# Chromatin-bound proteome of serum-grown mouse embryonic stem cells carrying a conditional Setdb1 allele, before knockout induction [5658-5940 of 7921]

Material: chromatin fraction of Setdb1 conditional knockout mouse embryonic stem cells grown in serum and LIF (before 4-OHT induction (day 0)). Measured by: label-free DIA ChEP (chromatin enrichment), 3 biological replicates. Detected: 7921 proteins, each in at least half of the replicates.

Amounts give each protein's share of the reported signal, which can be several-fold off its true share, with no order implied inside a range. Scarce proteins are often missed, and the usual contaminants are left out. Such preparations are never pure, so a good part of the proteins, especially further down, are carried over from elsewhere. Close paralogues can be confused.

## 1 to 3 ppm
- Abtb3, Ankyrin repeat- and BTB/POZ domain-containing protein 3; annotated in: membrane
- Acaa1a, 3-ketoacyl-CoA thiolase A, peroxisomal; annotated in: peroxisome
- Acaa2, 3-ketoacyl-CoA thiolase, mitochondrial; annotated in: mitochondrion
- Acacb, Acetyl-CoA carboxylase 2; annotated in: mitochondrion
- Acbd3, Golgi resident protein GCP60; annotated in: Golgi and mitochondrion
- Acot13, Acyl-coenzyme A thioesterase 13; annotated in: cytoplasm and cytosol
- Actr10, Actin-related protein 10; annotated in: cytoplasm and cytoskeleton
- Adap1, ArfGAP with dual PH domains 1
- Adpgk, ADP-dependent glucokinase; annotated in: secreted
- Agl, Glycogen debranching enzyme
- Agpat1, 1-acyl-sn-glycerol-3-phosphate acyltransferase
- Akip1, A-kinase-interacting protein 1; annotated in: nucleus
- Alg1, Chitobiosyldiphosphodolichol beta-mannosyltransferase; annotated in: endoplasmic reticulum
- Alg11, GDP-Man:Man(3)GlcNAc(2)-PP-Dol alpha-1,2-mannosyltransferase; annotated in: endoplasmic reticulum
- Amdhd2, N-acetylglucosamine-6-phosphate deacetylase
- Ankzf1, tRNA endonuclease ANKZF1; annotated in: cytoplasm
- Ap1m1, AP-1 complex subunit mu-1; annotated in: Golgi and cytoplasmic vesicle
- Ap5m1, AP-5 complex subunit mu-1; annotated in: cytoplasm and cytosol
- Arfgap3, ADP-ribosylation factor GTPase-activating protein 3; annotated in: cytoplasm and Golgi
- Arfip2, Arfaptin-2; annotated in: Golgi
- Arhgap23, Rho GTPase-activating protein 23
- Armc1, Armadillo repeat-containing protein 1; annotated in: cytoplasm and mitochondrion
- Armc9, LisH domain-containing protein ARMC9; annotated in: cytoplasm and cytoskeleton
- Atg13, Autophagy-related protein 13; annotated in: cytoplasm and cytosol
- Atp5f1e, ATP synthase F(1) complex subunit epsilon, mitochondrial; annotated in: mitochondrion
- Baiap2, Brain-specific angiogenesis inhibitor 1-associated protein 2
- Calcoco1, Calcium-binding and coiled-coil domain-containing protein 1; annotated in: cytoplasm and nucleus
- Cavin1, Caveolae-associated protein 1; annotated in: membrane and caveola
- Cblc, E3 ubiquitin-protein ligase CBL-C
- Ccdc22, Coiled-coil domain-containing protein 22; annotated in: endosome and cytoplasm
- Ccdc92b, Coiled-coil domain containing 92B
- Cdca3, Cell division cycle-associated protein 3; annotated in: cytoplasm and cytosol
- Cdkn1a, Cyclin-dependent kinase inhibitor 1; annotated in: cytoplasm and nucleus
- Cds2, Phosphatidate cytidylyltransferase 2; annotated in: endoplasmic reticulum
- Chd5, Chromodomain-helicase-DNA-binding protein 5; annotated in: nucleus and chromosome
- Cks1brt, Cyclin-dependent kinases regulatory subunit
- Clcn7, H(+)/Cl(-) exchange transporter 7; annotated in: lysosome
- Clpb, Mitochondrial disaggregase; annotated in: mitochondrion
- Coro2b, Coronin-2B; annotated in: cytoplasm and cytoskeleton
- Cpox, Oxygen-dependent coproporphyrinogen-III oxidase, mitochondrial; annotated in: mitochondrion
- Cpped1, Serine/threonine-protein phosphatase CPPED1; annotated in: cytoplasm
- Crabp2, Cellular retinoic acid-binding protein 2; annotated in: cytoplasm and endoplasmic reticulum
- Crebzf, CREB/ATF bZIP transcription factor; annotated in: nucleus
- Ctsd, Cathepsin D; annotated in: lysosome and melanosome
- Cyb5b, Cytochrome b5 type B; annotated in: mitochondrion
- Cyb5r4, Cytochrome b5 reductase 4; annotated in: endoplasmic reticulum
- Cybc1, Cytochrome b-245 chaperone 1; annotated in: endoplasmic reticulum
- Cyria, CYFIP-related Rac1 interactor A; annotated in: membrane
- Ddrgk1, DDRGK domain-containing protein 1; annotated in: endoplasmic reticulum
- Deaf1, Deformed epidermal autoregulatory factor 1 homolog; annotated in: nucleus and cytoplasm
- Dennd1b, DENN domain-containing protein 1B; annotated in: cytoplasm and cytosol
- Dennd4c, DENN domain-containing protein 4C; annotated in: cytoplasmic vesicle membrane and cell membrane
- Dennd5b, DENN domain-containing protein 5B; annotated in: membrane
- Deptor, DEP domain-containing mTOR-interacting protein; annotated in: lysosome
- Dnaaf9, Dynein axonemal assembly factor 9
- Dock5, Dedicator of cytokinesis protein 5; annotated in: cytoplasm and cell membrane
- Eef1akmt2, EEF1A lysine methyltransferase 2; annotated in: cytoplasm and nucleus
- Eef1e1, Eukaryotic translation elongation factor 1 epsilon-1; annotated in: cytoplasm and nucleus
- Emc1, ER membrane protein complex subunit 1; annotated in: endoplasmic reticulum
- Emc7, Endoplasmic reticulum membrane protein complex subunit 7; annotated in: endoplasmic reticulum
- Enkd1, Enkurin domain-containing protein 1; annotated in: cytoplasm and cytoskeleton
- Epb41l5, Band 4.1-like protein 5; annotated in: cytoplasm and cell junction
- Epn2, Epsin-2; annotated in: cytoplasm
- Erbin, Erbin; annotated in: cell junction and hemidesmosome
- Ergic3, Endoplasmic reticulum-Golgi intermediate compartment protein 3; annotated in: endoplasmic reticulum and Golgi
- Etfdh, Electron transfer flavoprotein-ubiquinone oxidoreductase, mitochondrial; annotated in: mitochondrion
- Etnk1, Ethanolamine kinase 1; annotated in: cytoplasm
- Faap24, Fanconi anemia core complex-associated protein 24; annotated in: nucleus
- Fam107b, Protein FAM107B
- Fam83g, Protein FAM83G; annotated in: cytoplasm and cytosol
- Fbxo2, F-box only protein 2; annotated in: cytoplasm and microsome membrane
- Fbxo3, F-box only protein 3; annotated in: nucleus
- Fhod1, FH1/FH2 domain-containing protein 1; annotated in: cytoplasm and cytosol
- Fig4, Polyphosphoinositide phosphatase; annotated in: endosome membrane
- Fignl2, Fidgetin-like protein 2; annotated in: cytoplasm and cell cortex
- Fntb, Protein farnesyltransferase subunit beta
- Galm, Galactose mutarotase; annotated in: cytoplasm
- Gan, Gigaxonin; annotated in: cytoplasm and cytoskeleton
- Gcc1, GRIP and coiled-coil domain-containing protein 1; annotated in: cytoplasm and Golgi
- Ghdc, GH3 domain-containing protein; annotated in: endoplasmic reticulum and nucleus
- Ghitm, Growth hormone-inducible transmembrane protein; annotated in: mitochondrion
- Glrx5, Glutaredoxin-related protein 5, mitochondrial; annotated in: mitochondrion
- Gm17655, Predicted gene, 17655
- Gm49359, Zinc finger protein 935
- Gmds, GDP-mannose 4,6 dehydratase
- Gnpat, Dihydroxyacetone phosphate acyltransferase; annotated in: peroxisome
- Gpbp1, Vasculin; annotated in: nucleus
- Gpx3, Glutathione peroxidase 3; annotated in: secreted
- Grpel2, GrpE protein homolog 2, mitochondrial; annotated in: mitochondrion
- Gsn, Gelsolin; annotated in: cytoplasm and cytoskeleton
- Gulo, L-gulonolactone oxidase; annotated in: microsome membrane and endoplasmic reticulum
- Hax1, HCLS1-associated protein X-1; annotated in: mitochondrion and endoplasmic reticulum
- Hebp1, Heme-binding protein 1
- Herc2, E3 ubiquitin-protein ligase HERC2; annotated in: cytoplasm and cytoskeleton
- Hexim2, Protein HEXIM2; annotated in: nucleus
- Hint2, Adenosine 5'-monophosphoramidase HINT2; annotated in: mitochondrion
- Ip6k1, Inositol hexakisphosphate kinase 1; annotated in: cytoplasm and nucleus
- Jagn1, Protein jagunal homolog 1; annotated in: endoplasmic reticulum
- Jrkl, Jerky protein homolog-like; annotated in: nucleus
- Kcmf1, E3 ubiquitin-protein ligase KCMF1; annotated in: cytoplasm and late endosome
- Kif7, Kinesin family member 7
- Kifc3, Kinesin-like protein KIFC3; annotated in: cytoplasm and cytoskeleton
- Kirrel1, Kin of IRRE-like protein 1; annotated in: cell membrane
- Klhdc3, Kelch domain containing 3
- Knstrn, Small kinetochore-associated protein; annotated in: nucleus and chromosome
- Lama1, Laminin subunit alpha-1; annotated in: secreted and extracellular space
- Lgals3, Galectin-3; annotated in: cytoplasm and nucleus
- Lgalsl, Galectin-related protein
- Lmtk2, Serine/threonine-protein kinase LMTK2; annotated in: membrane
- Lnpep, Leucyl-cystinyl aminopeptidase; annotated in: cell membrane and endomembrane system
- Lpgat1, Lysophosphatidylglycerol acyltransferase 1
- Lpl, Lipoprotein lipase; annotated in: cell membrane and secreted
- Lrch4, Leucine-rich repeat and calponin homology domain-containing protein 4; annotated in: cell membrane
- Lsm12, Protein LSM12; annotated in: cytoplasm
- Lysmd2, LysM and putative peptidoglycan-binding domain-containing protein 2
- Maf1, Repressor of RNA polymerase III transcription MAF1 homolog; annotated in: nucleus and cytoplasm
- Malsu1, Mitochondrial assembly of ribosomal large subunit protein 1; annotated in: mitochondrion
- Maoa, Amine oxidase [flavin-containing] A; annotated in: mitochondrion
- Map3k3, Mitogen-activated protein kinase kinase kinase 3
- Map3k7, Mitogen-activated protein kinase kinase kinase 7
- Mapda, N6-Methyl-AMP deaminase
- Mars2, Methionine--tRNA ligase, mitochondrial; annotated in: mitochondrion
- Mcam, Cell surface glycoprotein MUC18; annotated in: membrane
- Mcrip1, Mapk-regulated corepressor-interacting protein 1; annotated in: nucleus and cytoplasm
- Meak7, MTOR-associated protein MEAK7; annotated in: membrane and cytoplasm
- Med11, Mediator of RNA polymerase II transcription subunit 11; annotated in: nucleus
- Med9, Mediator of RNA polymerase II transcription subunit 9; annotated in: nucleus
- Mlx, Max-like protein X; annotated in: cytoplasm and nucleus
- Mrpl18, Large ribosomal subunit protein uL18m; annotated in: mitochondrion
- Mrpl20, Large ribosomal subunit protein bL20m; annotated in: mitochondrion
- Mterf4, Transcription termination factor 4, mitochondrial; annotated in: mitochondrion
- Mtpap, Poly(A) RNA polymerase, mitochondrial; annotated in: cytoplasm and mitochondrion
- Mvk, Mevalonate kinase; annotated in: cytoplasm and peroxisome
- Mvp, Major vault protein
- Myl9, Myosin regulatory light polypeptide 9; annotated in: cytoplasm and cytoskeleton
- Nadk2, NAD kinase 2, mitochondrial; annotated in: mitochondrion
- Naxe, NAD(P)H-hydrate epimerase; annotated in: mitochondrion and secreted
- Nbeal2, Neurobeachin-like protein 2; annotated in: endoplasmic reticulum
- Ndrg1, Protein NDRG1; annotated in: cytoplasm and cytosol
- Ndufa9, NADH dehydrogenase [ubiquinone] 1 alpha subcomplex subunit 9, mitochondrial; annotated in: mitochondrion
- Nfil3, Nuclear factor interleukin-3-regulated protein; annotated in: nucleus
- Nme4, Nucleoside diphosphate kinase, mitochondrial; annotated in: mitochondrion
- Nptn, Neuroplastin; annotated in: cell membrane and postsynaptic density
- Nr1h2, Oxysterols receptor LXR-beta; annotated in: nucleus
- Nr2c2ap, Nuclear receptor 2C2-associated protein; annotated in: nucleus
- Nr3c1, Glucocorticoid receptor; annotated in: cytoplasm and nucleus
- Nsun6, tRNA (cytosine(72)-C(5))-methyltransferase NSUN6; annotated in: cytoplasm
- Nxf7, Nuclear RNA export factor 7
- Oat, Ornithine aminotransferase, mitochondrial; annotated in: mitochondrion
- Ocrl, Inositol polyphosphate 5-phosphatase OCRL; annotated in: cytoplasmic vesicle and phagosome membrane
- Osbpl8, Oxysterol-binding protein-related protein 8; annotated in: endoplasmic reticulum and nucleus
- Ovca2, Esterase OVCA2
- Palm3, Paralemmin-3; annotated in: cytoplasm and cell membrane
- Pan3, PAN2-PAN3 deadenylation complex subunit Pan3; annotated in: cytoplasm and p-body
- Paox, Peroxisomal N(1)-acetyl-spermine/spermidine oxidase; annotated in: peroxisome and cytoplasm
- Pdpr, Pyruvate dehydrogenase phosphatase regulatory subunit, mitochondrial; annotated in: mitochondrion
- Pea15, Astrocytic phosphoprotein PEA-15; annotated in: cytoplasm
- Pex14, Peroxisomal membrane protein PEX14; annotated in: peroxisome
- Piezo1, Piezo-type mechanosensitive ion channel component 1
- Pif1, ATP-dependent DNA helicase PIF1; annotated in: nucleus and mitochondrion
- Pigq, Phosphatidylinositol N-acetylglucosaminyltransferase subunit Q; annotated in: membrane
- Pip4k2b, Phosphatidylinositol 5-phosphate 4-kinase type-2 beta; annotated in: endoplasmic reticulum and cell membrane
- Pip4p1, Type 1 phosphatidylinositol 4,5-bisphosphate 4-phosphatase; annotated in: late endosome membrane and lysosome
- Pkn1, Serine/threonine-protein kinase N1; annotated in: cytoplasm and nucleus
- Plekhg5, Pleckstrin homology domain-containing family G member 5; annotated in: cytoplasm and perinuclear region
- Plk5, Inactive serine/threonine-protein kinase PLK5; annotated in: nucleus and nucleolus
- Plod3, Multifunctional procollagen lysine hydroxylase and glycosyltransferase LH3; annotated in: rough endoplasmic reticulum and endoplasmic reticulum
- Pofut2, GDP-fucose protein O-fucosyltransferase 2; annotated in: endoplasmic reticulum and Golgi
- Poglut2, Protein O-glucosyltransferase 2; annotated in: endoplasmic reticulum
- Polh, DNA polymerase eta; annotated in: nucleus
- Ppm1f, Protein phosphatase 1F
- Ppox, Protoporphyrinogen oxidase; annotated in: mitochondrion
- Ppp2r5b, Serine/threonine-protein phosphatase 2A 56 kDa regulatory subunit beta isoform; annotated in: cytoplasm
- Ppp4r1, Serine/threonine-protein phosphatase 4 regulatory subunit 1
- Pramel1, Preferentially expressed antigen in melanoma-like protein 1; annotated in: cytoplasm and cytoplasmic vesicle
- Prex1, Phosphatidylinositol 3,4,5-trisphosphate-dependent Rac exchanger 1 protein; annotated in: cytoplasm and cytosol
- Prkab1, 5'-AMP-activated protein kinase subunit beta-1
- Prkaca, cAMP-dependent protein kinase catalytic subunit alpha; annotated in: cytoplasm and cell membrane
- Prpsap1, Phosphoribosyl pyrophosphate synthetase-associated protein 1
- Prxl2a, Peroxiredoxin-like 2A; annotated in: cytoplasm and secreted
- Ptcd2, Pentatricopeptide repeat-containing protein 2, mitochondrial; annotated in: mitochondrion
- Ptov1, Prostate tumor-overexpressed gene 1 protein homolog; annotated in: cytoplasm and nucleus
- Ptprg, protein-tyrosine-phosphatase
- Pwwp3b, PWWP domain-containing DNA repair factor 3B
- Q8BGC1, UPF0489 protein C5orf22 homolog
- Q8R3C1, Uncharacterized protein C2orf42 homolog
- Q91WD4, UPF0415 protein C7orf25 homolog
- Rabl3, Rab-like protein 3
- Rad23a, UV excision repair protein RAD23 homolog A; annotated in: nucleus
- Rap1a, Ras-related protein Rap-1A; annotated in: cell membrane and cell junction
- Raph1, Ras association (RalGDS/AF-6) and pleckstrin homology domains 1
- Rara, Retinoic acid receptor alpha; annotated in: nucleus and cytoplasm
- Rbp1, Retinol-binding protein 1; annotated in: cytoplasm and lipid droplet
- Rela, Transcription factor p65; annotated in: nucleus and cytoplasm
- Rfx3, Transcription factor RFX3; annotated in: nucleus
- Rhbdf2, Inactive rhomboid protein 2; annotated in: endoplasmic reticulum
- Ric8b, Chaperone Ric-8B; annotated in: cytoplasm and cell cortex
- Rnf111, E3 ubiquitin-protein ligase Arkadia; annotated in: nucleus and cytoplasm
- Rnf115, E3 ubiquitin-protein ligase RNF115; annotated in: cytoplasm and cytoplasmic vesicle
- Ror2, Tyrosine-protein kinase transmembrane receptor ROR2; annotated in: cell membrane
- Rpap2, Putative RNA polymerase II subunit B1 CTD phosphatase Rpap2; annotated in: cytoplasm and nucleus
- Rragc, Ras-related GTP-binding protein C; annotated in: cytoplasm and nucleus
- Rttn, Rotatin; annotated in: cytoplasm and cytoskeleton
- Rufy1, RUN and FYVE domain-containing protein 1; annotated in: early endosome membrane
- Rwdd4, RWD domain-containing protein 4
- Scamp3, Secretory carrier-associated membrane protein 3; annotated in: membrane
- Scp2, Sterol carrier protein 2; annotated in: cytoplasm and peroxisome
- Sdhb, Succinate dehydrogenase [ubiquinone] iron-sulfur subunit, mitochondrial; annotated in: mitochondrion
- Serpine2, Glia-derived nexin; annotated in: secreted and extracellular space
- Sgsm3, Small G protein signaling modulator 3; annotated in: cytoplasm
- Sh2b1, SH2B adapter protein 1; annotated in: cytoplasm and membrane
- Shroom3, Protein Shroom3; annotated in: cell junction and adherens junction
- Sipa1l2, Signal-induced proliferation-associated 1-like protein 2
- Sirt7, NAD-dependent protein deacetylase sirtuin-7; annotated in: nucleus and nucleolus
- Slc1a5, Amino acid transporter
- Slc25a13, Electrogenic aspartate/glutamate antiporter SLC25A13, mitochondrial; annotated in: mitochondrion
- Smad1, Mothers against decapentaplegic homolog 1; annotated in: cytoplasm and nucleus
- Snx30, Sorting nexin-30; annotated in: early endosome membrane
- Spata13, Spermatogenesis associated 13
- Spint1, Kunitz-type protease inhibitor 1; annotated in: secreted and cytoplasm
- Sprtn, DNA-dependent metalloprotease SPRTN; annotated in: nucleus and chromosome
- Sqstm1, Sequestosome-1; annotated in: cytoplasmic vesicle and autophagosome
- Srf, Serum response factor; annotated in: nucleus
- Ssr4, Translocon-associated protein subunit delta; annotated in: endoplasmic reticulum
- Ssx2ip, Afadin- and alpha-actinin-binding protein; annotated in: cell junction and adherens junction
- Stat2, Signal transducer and activator of transcription
- Stx12, Syntaxin-12; annotated in: endosome membrane and Golgi
- Stx8, Syntaxin-8; annotated in: membrane
- Syce1, Synaptonemal complex central element protein 1; annotated in: nucleus and chromosome
- Synj1, phosphoinositide 5-phosphatase
- Tango2, Transport and Golgi organization 2 homolog; annotated in: cytoplasm and mitochondrion
- Tcaf2, TRPM8 channel-associated factor 2; annotated in: cell membrane
- Telo2, Telomere length regulation protein TEL2 homolog; annotated in: cytoplasm and membrane
- Tex9, Testis-expressed protein 9; annotated in: cytoplasm and cytoskeleton
- Tfb1m, Dimethyladenosine transferase 1, mitochondrial; annotated in: mitochondrion
- Timm13, Mitochondrial import inner membrane translocase subunit Tim13; annotated in: mitochondrion
- Tm9sf1, Transmembrane 9 superfamily member 1; annotated in: lysosome and cytoplasmic vesicle
- Tmem120a, Transmembrane protein 120A; annotated in: cell membrane and nucleus
- Tmem161a, Transmembrane protein 161A; annotated in: membrane
- Tmtc3, Protein O-mannosyl-transferase TMTC3; annotated in: membrane and endoplasmic reticulum
- Tnrc6c, Trinucleotide repeat-containing gene 6C protein
- Togaram1, TOG array regulator of axonemal microtubules protein 1; annotated in: cell projection and cilium
- Tradd, Tumor necrosis factor receptor type 1-associated DEATH domain protein; annotated in: nucleus and cytoplasm
- Traf2, TNF receptor-associated factor 2; annotated in: cytoplasm
- Trib3, Tribbles homolog 3; annotated in: nucleus
- Trim59, Tripartite motif-containing protein 59; annotated in: endoplasmic reticulum
- Tsc2, TSC complex subunit 2
- Tsr2, Pre-rRNA-processing protein TSR2 homolog
- Tsr3, 18S rRNA aminocarboxypropyltransferase; annotated in: cytoplasm
- Tti1, TELO2-interacting protein 1 homolog; annotated in: cytoplasm
- Txnrd3, Thioredoxin reductase 3; annotated in: cytoplasm and nucleus
- Ube2g1, Ubiquitin-conjugating enzyme E2 G1
- Ube2h, Ubiquitin-conjugating enzyme E2 H
- Urah, 5-hydroxyisourate hydrolase; annotated in: peroxisome
- Usp16, Ubiquitin carboxyl-terminal hydrolase 16; annotated in: nucleus and cytoplasm
- Vmp1, Vacuole membrane protein 1; annotated in: endoplasmic reticulum and cell membrane
- Wdcp, WD repeat and coiled-coil-containing protein
- Wdr59, GATOR2 complex protein WDR59; annotated in: lysosome
- Wwc2, Protein WWC2; annotated in: cytoplasm and cytosol
- Xrcc3, DNA repair protein XRCC3; annotated in: nucleus and cytoplasm
- Yipf5, Protein YIPF5; annotated in: Golgi and cytoplasmic vesicle
- Zc3hav1, Zinc finger CCCH type, antiviral 1
- Zcchc3, Zinc finger CCHC domain-containing protein 3; annotated in: cytoplasm
- Zdhhc13, Palmitoyltransferase ZDHHC13; annotated in: Golgi and cytoplasmic vesicle membrane
- Zfp213, Zinc finger protein 213
- Zfp248, Zinc finger protein 248
- Zfp267, Zinc finger protein 267
- Zfp791, Zinc finger protein 791
- Zfp874b, Regulator of sex-limitation candidate 16
- Zfp955b, Zinc finger protein 955B
- Zfpm1, Zinc finger protein ZFPM1; annotated in: nucleus
- Zfyve1, Zinc finger FYVE domain-containing protein 1; annotated in: Golgi and endoplasmic reticulum
- Zkscan16, Zinc finger with KRAB and SCAN domains 16
- Znf182, Zinc finger protein 182; annotated in: nucleus
- Znf277, Zinc finger protein 277; annotated in: nucleus and cytoplasm
- Znf322, Zinc finger protein 322; annotated in: nucleus and cytoplasm
- Znf431, Zinc finger protein 431; annotated in: nucleus
- Znf639, Zinc finger protein 639; annotated in: nucleus
- Znf667, Zinc finger protein 667; annotated in: nucleus
- Znf689, Zinc finger protein 689; annotated in: nucleus
- Znf692, Zinc finger protein 692; annotated in: nucleus
- Zscan12, Zinc finger and SCAN domain-containing protein 12; annotated in: nucleus
- Zyx, Zyxin; annotated in: cytoplasm and cytoskeleton